**dapG – Aspartokinase 1 in Bacillus subtilis [Q04795]**

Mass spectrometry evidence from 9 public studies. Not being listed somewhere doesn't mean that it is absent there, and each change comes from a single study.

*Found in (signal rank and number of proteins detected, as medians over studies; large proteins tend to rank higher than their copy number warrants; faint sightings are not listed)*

pellicle biofilm — rank 320 of 2500 (1 study)
cultured cells — rank 350 of 1700 (7 studies, 180 to 560)
spores and germinating cells — rank 880 of 1500 (1 study)

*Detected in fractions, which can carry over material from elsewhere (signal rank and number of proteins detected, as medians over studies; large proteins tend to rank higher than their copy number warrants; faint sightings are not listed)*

cultured cells, soluble fraction — rank 320 of 1700 (1 study)